# Proteome of the olfactory bulb in 6-week-old wild-type mice (rows 1–348 of 2787)

Olfactory bulbs were dissected from young adult wild-type mice and their proteins quantified by data-independent mass spectrometry. These animals are the controls in a study of PITHD1, a PITH-domain protein linked to the proteasome, whose loss was studied for its effect on protein homeostasis in the olfactory system. The olfactory bulb receives the axons of olfactory sensory neurons from the nasal epithelium and contains dense populations of interneurons.

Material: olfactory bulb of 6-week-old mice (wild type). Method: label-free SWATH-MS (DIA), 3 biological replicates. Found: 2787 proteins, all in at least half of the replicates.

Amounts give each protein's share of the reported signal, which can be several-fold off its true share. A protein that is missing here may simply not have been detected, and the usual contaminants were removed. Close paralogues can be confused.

| Rank | Gene name | Abundance (%) |
| --- | --- | --- |
| 1 | Atp5f1b | 2.3 |
| 2 | Tuba1a | 1.8 |
| 3 | Ckb | 1.6 |
| 4 | Atp5f1a | 1.3 |
| 5 | Ppia | 1.2 |
| 6 | Pkm | 1.1 |
| 7 | Mdh2 | 0.94 |
| 8 | Eno1 | 0.94 |
| 9 | Dpysl2 | 0.91 |
| 10 | Cltc | 0.87 |
| 11 | Hspa8 | 0.86 |
| 12 | Acta2 | 0.82 |
| 13 | Omp | 0.76 |
| 14 | H4c1 | 0.74 |
| 15 | Aco2 | 0.71 |
| 16 | Got2 | 0.64 |
| 17 | Ldhb | 0.63 |
| 18 | Gdi1 | 0.55 |
| 19 | Glud1 | 0.54 |
| 20 | Vim | 0.54 |
| 21 | Dpysl3 | 0.53 |
| 22 | Mdh1 | 0.51 |
| 23 | Calm3 | 0.5 |
| 24 | Atp6v1a | 0.49 |
| 25 | Tubb4a | 0.47 |
| 26 | Eno2 | 0.44 |
| 27 | Stxbp1 | 0.43 |
| 28 | Tubb3 | 0.42 |
| 29 | Calb2 | 0.41 |
| 30 | Ywhaz | 0.41 |
| 31 | Nsf | 0.41 |
| 32 | Got1 | 0.41 |
| 33 | Atp6v1b2 | 0.39 |
| 34 | Uba1 | 0.38 |
| 35 | Aldoa | 0.38 |
| 36 | Ywhae | 0.37 |
| 37 | Gpi | 0.37 |
| 38 | Idh3a | 0.37 |
| 39 | Vdac1 | 0.35 |
| 40 | Pgk1 | 0.35 |
| 41 | Hsp90ab1 | 0.34 |
| 42 | Ndufs1 | 0.34 |
| 43 | Hspd1 | 0.33 |
| 44 | Sptbn1 | 0.33 |
| 45 | Aldoc | 0.32 |
| 46 | Actg1 | 0.31 |
| 47 | Pdhb | 0.3 |
| 48 | Glul | 0.3 |
| 49 | Prdx2 | 0.3 |
| 50 | Hsp90aa1 | 0.3 |
| 51 | Hnrnpa2b1 | 0.29 |
| 52 | Atp1b1 | 0.29 |
| 53 | Syn1 | 0.29 |
| 54 | Vcp | 0.28 |
| 55 | Gnao1 | 0.27 |
| 56 | Uqcrc2 | 0.27 |
| 57 | Ak1 | 0.26 |
| 58 | Map1b | 0.26 |
| 59 | Hk1 | 0.26 |
| 60 | Dpysl5 | 0.25 |
| 61 | Gfap | 0.25 |
| 62 | Ckmt1 | 0.25 |
| 63 | Ap2b1 | 0.24 |
| 64 | Uqcrc1 | 0.23 |
| 65 | Ppp2r1a | 0.23 |
| 66 | Cox5b-ps | 0.22 |
| 67 | Atp1a1 | 0.22 |
| 68 | Ldha | 0.22 |
| 69 | Atp5po | 0.22 |
| 70 | Pgam1 | 0.22 |
| 71 | Basp1 | 0.22 |
| 72 | Oxct1 | 0.21 |
| 73 | Vdac2 | 0.21 |
| 74 | Pdha1 | 0.21 |
| 75 | Ncdn | 0.2 |
| 76 | Dld | 0.2 |
| 77 | Eef2 | 0.2 |
| 78 | Tubb6 | 0.2 |
| 79 | Ywhag | 0.19 |
| 80 | Fscn1 | 0.19 |
| 81 | Gdi2 | 0.19 |
| 82 | Dbi | 0.19 |
| 83 | Hspa5 | 0.19 |
| 84 | Gda | 0.19 |
| 85 | Prdx6 | 0.18 |
| 86 | Anxa5 | 0.18 |
| 87 | Hnrnpa3 | 0.18 |
| 88 | Map1a | 0.18 |
| 89 | Tkt | 0.18 |
| 90 | Atp2a2 | 0.18 |
| 91 | Sucla2 | 0.18 |
| 92 | Gpd2 | 0.18 |
| 93 | Pfn1 | 0.18 |
| 94 | Cox5a | 0.18 |
| 95 | Tpi1 | 0.17 |
| 96 | Tubb5 | 0.17 |
| 97 | Slc25a12 | 0.17 |
| 98 | Atp1a3 | 0.17 |
| 99 | Ywhaq | 0.17 |
| 100 | Syt1 | 0.17 |
| 101 | Prdx1 | 0.16 |
| 102 | Ca2 | 0.16 |
| 103 | Camk2a | 0.16 |
| 104 | Npepps | 0.16 |
| 105 | Cct8 | 0.16 |
| 106 | Eef1a1 | 0.16 |
| 107 | Abat | 0.15 |
| 108 | Hspa4 | 0.15 |
| 109 | Syn2 | 0.15 |
| 110 | Acat1 | 0.15 |
| 111 | Mtco2 | 0.15 |
| 112 | Aldh2 | 0.15 |
| 113 | Ppa1 | 0.15 |
| 114 | Phb1 | 0.15 |
| 115 | Bdh1 | 0.15 |
| 116 | Ncl | 0.15 |
| 117 | Dlat | 0.15 |
| 118 | Amph | 0.15 |
| 119 | Ube2n | 0.15 |
| 120 | Cand1 | 0.15 |
| 121 | Ywhah | 0.15 |
| 122 | Prdx5 | 0.14 |
| 123 | Tufm | 0.14 |
| 124 | Snap91 | 0.14 |
| 125 | Gapdh | 0.14 |
| 126 | Uchl1 | 0.14 |
| 127 | Snap25 | 0.14 |
| 128 | Atp6v0d1 | 0.14 |
| 129 | Slc25a5 | 0.14 |
| 130 | Calr | 0.14 |
| 131 | Pebp1 | 0.14 |
| 132 | Actr2 | 0.14 |
| 133 | Matr3 | 0.13 |
| 134 | Cox4i1 | 0.13 |
| 135 | Napb | 0.13 |
| 136 | Cs | 0.13 |
| 137 | Atp5f1d | 0.13 |
| 138 | Tf | 0.13 |
| 139 | Map2 | 0.13 |
| 140 | Fh | 0.13 |
| 141 | Stip1 | 0.13 |
| 142 | Cox6b1 | 0.13 |
| 143 | Atp5me | 0.13 |
| 144 | Arhgdia | 0.13 |
| 145 | Sdha | 0.13 |
| 146 | Hnrnpu | 0.13 |
| 147 | Ndufs3 | 0.13 |
| 148 | Sod1 | 0.13 |
| 149 | Hspa9 | 0.13 |
| 150 | Dync1h1 | 0.12 |
| 151 | Dctn2 | 0.12 |
| 152 | Ndufs2 | 0.12 |
| 153 | Ndufa10 | 0.12 |
| 154 | Hnrnpa1 | 0.12 |
| 155 | Prdx3 | 0.12 |
| 156 | Pdia3 | 0.12 |
| 157 | Atp6v0a1 | 0.12 |
| 158 | Cct2 | 0.12 |
| 159 | Pacsin1 | 0.12 |
| 160 | Pfkm | 0.12 |
| 161 | Cpne6 | 0.12 |
| 162 | Gnb1 | 0.12 |
| 163 | Hadha | 0.12 |
| 164 | Cmpk1 | 0.12 |
| 165 | Hsp90b1 | 0.12 |
| 166 | Idh3b | 0.12 |
| 167 | Aldh5a1 | 0.12 |
| 168 | Eml2 | 0.12 |
| 169 | Hint1 | 0.12 |
| 170 | Slc1a3 | 0.12 |
| 171 | Atp5pd | 0.12 |
| 172 | Dstn | 0.12 |
| 173 | Snca | 0.12 |
| 174 | Phb2 | 0.11 |
| 175 | Atp6v1e1 | 0.11 |
| 176 | Kctd12 | 0.11 |
| 177 | Hnrnpl | 0.11 |
| 178 | Tcp1 | 0.11 |
| 179 | Pcx | 0.11 |
| 180 | Actr3 | 0.11 |
| 181 | Marcks | 0.11 |
| 182 | Creg1 | 0.11 |
| 183 | Cfl1 | 0.11 |
| 184 | Usp5 | 0.11 |
| 185 | Fasn | 0.11 |
| 186 | Ran | 0.11 |
| 187 | Gstp1 | 0.11 |
| 188 | Ndufv2 | 0.1 |
| 189 | Cct3 | 0.1 |
| 190 | Ankfy1 | 0.1 |
| 191 | Sdhb | 0.1 |
| 192 | Ogdh | 0.1 |
| 193 | Atp1a2 | 0.1 |
| 194 | Atp6v1h | 0.1 |
| 195 | Map6 | 0.1 |
| 196 | Psat1 | 0.1 |
| 197 | Acot7 | 0.1 |
| 198 | Ndrg2 | 0.1 |
| 199 | Psap | 0.099 |
| 200 | Rack1 | 0.099 |
| 201 | Kpnb1 | 0.098 |
| 202 | Rtn4 | 0.096 |
| 203 | Gstm1 | 0.095 |
| 204 | Cnp | 0.095 |
| 205 | Gls | 0.094 |
| 206 | Stx1b | 0.094 |
| 207 | Atp5c1 | 0.093 |
| 208 | Vsnl1 | 0.093 |
| 209 | Mpp2 | 0.092 |
| 210 | Pcbp1 | 0.092 |
| 211 | Etfa | 0.092 |
| 212 | Ptprz1 | 0.091 |
| 213 | Slc25a3 | 0.091 |
| 214 | Sh3gl2 | 0.091 |
| 215 | Cap1 | 0.091 |
| 216 | Uqcrfs1 | 0.09 |
| 217 | Atp5j2 | 0.09 |
| 218 | Vps35 | 0.089 |
| 219 | Ap1b1 | 0.089 |
| 220 | Hnrnpd | 0.089 |
| 221 | Acsl6 | 0.089 |
| 222 | Slc25a4 | 0.088 |
| 223 | Phgdh | 0.087 |
| 224 | Ywhab | 0.087 |
| 225 | Ap2a2 | 0.087 |
| 226 | Ogdhl | 0.086 |
| 227 | Eef1a2 | 0.086 |
| 228 | Ndufv1 | 0.086 |
| 229 | Cltb | 0.085 |
| 230 | Gap43 | 0.085 |
| 231 | Septin7 | 0.085 |
| 232 | Ppp3ca | 0.085 |
| 233 | Impa1 | 0.085 |
| 234 | Ap2a1 | 0.085 |
| 235 | Add2 | 0.085 |
| 236 | Sod2 | 0.084 |
| 237 | Hspa4l | 0.084 |
| 238 | Wdr1 | 0.084 |
| 239 | Cct5 | 0.083 |
| 240 | Apoa1 | 0.082 |
| 241 | Ptms | 0.082 |
| 242 | Tnr | 0.082 |
| 243 | Pfkp | 0.082 |
| 244 | Pygb | 0.082 |
| 245 | Lmnb1 | 0.081 |
| 246 | Ndufa9 | 0.081 |
| 247 | Pafah1b2 | 0.081 |
| 248 | Idh1 | 0.081 |
| 249 | Fkbp1a | 0.08 |
| 250 | Ndufs8 | 0.08 |
| 251 | Aldh6a1 | 0.08 |
| 252 | Cntn1 | 0.079 |
| 253 | Glo1 | 0.079 |
| 254 | Pdxk | 0.079 |
| 255 | Vdac3 | 0.078 |
| 256 | Dlst | 0.078 |
| 257 | Aars1 | 0.078 |
| 258 | Scrn1 | 0.078 |
| 259 | Cotl1 | 0.077 |
| 260 | Atp5pb | 0.077 |
| 261 | Dbn1 | 0.077 |
| 262 | Pfn2 | 0.077 |
| 263 | Cbr1 | 0.076 |
| 264 | Acly | 0.076 |
| 265 | Plp1 | 0.076 |
| 266 | Ivd | 0.076 |
| 267 | P4hb | 0.076 |
| 268 | Tagln3 | 0.076 |
| 269 | Acsbg1 | 0.075 |
| 270 | Rab11b | 0.075 |
| 271 | Anxa6 | 0.075 |
| 272 | Hadhb | 0.075 |
| 273 | Nefl | 0.075 |
| 274 | Myl6 | 0.074 |
| 275 | Hsph1 | 0.074 |
| 276 | Sv2a | 0.073 |
| 277 | Pgls | 0.073 |
| 278 | Rplp2 | 0.073 |
| 279 | Pura | 0.073 |
| 280 | Psma7 | 0.073 |
| 281 | Serpina3k | 0.072 |
| 282 | Dpysl4 | 0.072 |
| 283 | Tuba4a | 0.072 |
| 284 | Atp6v1c1 | 0.072 |
| 285 | Oxr1 | 0.072 |
| 286 | Psma4 | 0.071 |
| 287 | Rpsa | 0.071 |
| 288 | Park7 | 0.07 |
| 289 | Pafah1b1 | 0.07 |
| 290 | Sars | 0.069 |
| 291 | Gphn | 0.069 |
| 292 | Atp5pf | 0.068 |
| 293 | Bin1 | 0.068 |
| 294 | Opa1 | 0.068 |
| 295 | Hsd17b10 | 0.068 |
| 296 | Gstm5 | 0.067 |
| 297 | Th | 0.067 |
| 298 | Cct6a | 0.067 |
| 299 | Akr1a1 | 0.067 |
| 300 | Cycs | 0.066 |
| 301 | Anp32a | 0.066 |
| 302 | Cct4 | 0.066 |
| 303 | Ahcyl1 | 0.066 |
| 304 | Zfr | 0.065 |
| 305 | Lta4h | 0.065 |
| 306 | Ahcy | 0.065 |
| 307 | Hspa1a | 0.065 |
| 308 | Srsf1 | 0.064 |
| 309 | Cisd1 | 0.064 |
| 310 | Rab3a | 0.064 |
| 311 | Khsrp | 0.064 |
| 312 | Psmb1 | 0.063 |
| 313 | Immt | 0.063 |
| 314 | Synj1 | 0.063 |
| 315 | Nqo1 | 0.063 |
| 316 | Ppm1e | 0.063 |
| 317 | Acaa2 | 0.062 |
| 318 | Pea15 | 0.062 |
| 319 | Clta | 0.062 |
| 320 | Myo5a | 0.062 |
| 321 | Aldh1l1 | 0.062 |
| 322 | Sfpq | 0.061 |
| 323 | Ddx39b | 0.061 |
| 324 | Acadl | 0.061 |
| 325 | Rab7a | 0.061 |
| 326 | Camk2b | 0.06 |
| 327 | Pgm1 | 0.06 |
| 328 | Pitpna | 0.059 |
| 329 | Myh9 | 0.059 |
| 330 | Adh5 | 0.059 |
| 331 | Arpc4 | 0.059 |
| 332 | Hpcal4 | 0.058 |
| 333 | Asrgl1 | 0.058 |
| 334 | Idh2 | 0.058 |
| 335 | Psmb5 | 0.058 |
| 336 | Ddx1 | 0.058 |
| 337 | Ina | 0.057 |
| 338 | Actn4 | 0.057 |
| 339 | Sptbn2 | 0.057 |
| 340 | Ppp1r7 | 0.057 |
| 341 | Cndp2 | 0.057 |
| 342 | Hnrnpul2 | 0.056 |
| 343 | Mapk1 | 0.056 |
| 344 | Clic4 | 0.056 |
| 345 | Capza2 | 0.056 |
| 346 | Etfb | 0.056 |
| 347 | Hibadh | 0.055 |
| 348 | Tuba8 | 0.055 |

Hemoglobin chains and albumin rank among the most abundant proteins, which reflects blood retained in the dissected tissue rather than bulb cells. Olfactory marker protein, carried into the bulb by the axons of mature olfactory sensory neurons, and calretinin, a marker of bulb interneurons, are both prominent. The rest of the top is dominated by mitochondrial ATP synthase, glycolytic enzymes, tubulins and synaptic vesicle machinery such as Munc18-1 and NSF.